## PE O-16:0_18:2

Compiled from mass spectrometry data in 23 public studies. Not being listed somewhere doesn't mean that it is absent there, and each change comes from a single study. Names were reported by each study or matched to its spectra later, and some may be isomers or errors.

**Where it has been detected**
blood plasma (Homo sapiens)	3 studies
blood plasma (Mus musculus)	3 studies
liver (Mus musculus)	2 studies
whole body (Haemonchus contortus)	1 study
tongue (Homo sapiens)	1 study
MCF-7 cells (Homo sapiens)	1 study
T-47D cells (Homo sapiens)	1 study
A549 cells (Homo sapiens)	1 study
MIA PaCa-2 cells (Homo sapiens)	1 study
PANC-1 cells (Homo sapiens)	1 study
HT-1080 cells (Homo sapiens)	1 study
brain (Mesocricetus auratus)	1 study
adrenal gland (Mus musculus)	1 study
testis (Mus musculus)	1 study
heart (Mus musculus)	1 study
bone marrow-derived macrophages (Mus musculus)	1 study
bone marrow myeloid cells (Mus musculus)	1 study
heart ventricle (Mus musculus)	1 study
liver tumor (Mus musculus)	1 study
spleen (Myotis lucifugus)	1 study
spleen (Myotis lucifugus with Pseudogymnoascus destructans)	1 study
white adipose tissue (Myotis lucifugus)	1 study

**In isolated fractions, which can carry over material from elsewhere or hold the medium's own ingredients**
skeletal muscle, mitochondria (Homo sapiens)	1 study
kidney cortex, mitochondria (Rattus norvegicus)	1 study

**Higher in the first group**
blood plasma of 26-week-old female mice | alkylglycerol diet vs standard chow, in dilated cardiomyopathy | 18× (n=7)
blood plasma of 26-week-old female mice | alkylglycerol diet vs standard chow, in non-transgenic mice | 14× (n=11)
blood plasma of 26-week-old male mice | alkylglycerol diet vs standard chow, in dilated cardiomyopathy | 8.2× (n=8)
bone marrow-derived macrophages from male C57BL/6J mice | acetylated LDL preload vs untreated | 2.4× (n=4)
bone marrow-derived macrophages from male C57BL/6J mice | TLR2 ligand (48 h) vs untreated | 2.8× (n=4)
bone marrow-derived macrophages from male C57BL/6J mice | TLR4 ligand (48 h) vs untreated | 1.7× (n=4)
bone marrow-derived macrophages from male C57BL/6J mice | TLR7 ligand (48 h) vs untreated | 6.7× (n=4); this study has 4 more such comparisons
bone marrow-derived macrophages differentiated in culture from C57BL/6J mice | TLR7 ligand (24 h) vs untreated | 2.1× (n=4)
bone marrow-derived macrophages differentiated in culture from C57BL/6J mice | TLR9 ligand (24 h) vs untreated | 1.8× (n=4)
bone marrow-derived macrophages differentiated in culture from C57BL/6J mice | TLR2 ligand (48 h) vs untreated | 2.8× (n=4)
bone marrow-derived macrophages differentiated in culture from C57BL/6J mice | TLR4 ligand (48 h) vs untreated | 1.6× (n=4); this study has 2 more such comparisons
bone marrow-derived macrophages from C57BL/6J mice | TLR2 ligand (48 h) vs untreated, wild type | 3.3× (n=4)
bone marrow-derived macrophages from C57BL/6J mice | TLR4 ligand (48 h) vs untreated, wild type | 2× (n=4)
bone marrow-derived macrophages from C57BL/6J mice | TLR2 ligand (48 h) vs untreated, TRIF knockout | 2.6× (n=4)
bone marrow-derived macrophages from C57BL/6J mice | TLR3 ligand (48 h) vs untreated, TRIF knockout | 2× (n=4)
bone marrow-derived macrophages from C57BL/6J mice | TLR4 ligand (48 h) vs untreated, TRIF knockout | 2.3× (n=3)
bone marrow-derived macrophages from C57BL/6J mice | TLR2 ligand (48 h) vs untreated | 2.7× (n=4)
bone marrow-derived macrophages from C57BL/6J mice | TLR4 ligand (48 h) vs untreated | 1.9× (n=4)
bone marrow-derived macrophages from C57BL/6J mice | TLR7 ligand (48 h) vs untreated | 3.3× (n=4)
bone marrow-derived macrophages from C57BL/6J mice | TLR9 ligand (48 h) vs untreated | 2.8× (n=4)
bone marrow-derived macrophages from C57BL/6J mice | TLR4 ligand (48 h) vs untreated, in MyD88 knockout | 1.7× (n=4)
bone marrow-derived macrophages from C57BL/6J mice, wild-type | TLR4 ligand vs untreated | 3× (n=4)
bone marrow-derived macrophages from C57BL/6J mice, wild-type | TLR4 ligand plus interferon-gamma vs untreated | 2.6× (n=4)
bone marrow-derived macrophages from C57BL/6J mice, IFNAR knockout | interferon-gamma vs untreated, in IFNAR knockout cells | 1.6× (n=4)
bone marrow-derived macrophages from C57BL/6J mice, IFNAR knockout | TLR4 ligand vs untreated, in IFNAR knockout cells | 2.2× (n=4)
bone marrow-derived macrophages from C57BL/6J mice, IFNAR knockout | TLR4 ligand plus interferon-gamma vs untreated, in IFNAR knockout cells | 1.7× (n=4)
ventricles of 26-week-old female mice | alkylglycerol diet vs standard chow, in dilated cardiomyopathy | 32× (n=7)
ventricles of 26-week-old female mice | alkylglycerol diet vs standard chow, in non-transgenic mice | 57× (n=11)
ventricles of 26-week-old male mice | alkylglycerol diet vs standard chow, in dilated cardiomyopathy | 32× (n=8)
ventricles of 26-week-old male mice | alkylglycerol diet vs standard chow, in non-transgenic mice | 45× (n=7)
human MCF-7 breast cancer cells | palbociclib (200 nM, 7 days) vs DMSO | 1.5× (n=4)
human T-47D breast cancer cells | palbociclib (200 nM, 7 days) vs DMSO | 1.9× (n=4)
human T-47D breast cancer cells | giredestrant plus palbociclib (7 days) vs DMSO | 1.7× (n=4)
testis of 8-10 week old male C57BL/6J mice | Fads2 knockout vs wild type | 5.3× (n=3)

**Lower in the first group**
plasma of female mice with experimental autoimmune encephalomyelitis | lauric acid-rich diet vs normal chow, both with vehicle | 5.3× (n=9)
blood plasma of adult male FVB/NJ mice | streptozotocin-induced diabetes (16 weeks) vs non-diabetic vehicle | 2.7× (n=6)
bone marrow-derived macrophages differentiated in culture from C57BL/6J mice | TLR3 ligand (48 h) vs untreated | 1.8× (n=4)
liver of adult male mice | chronic 10% CCl4 vs olive oil control | 3.7× (n=6)
liver of adult male mice | acute 5% CCl4 vs olive oil control | 1.9× (n=6)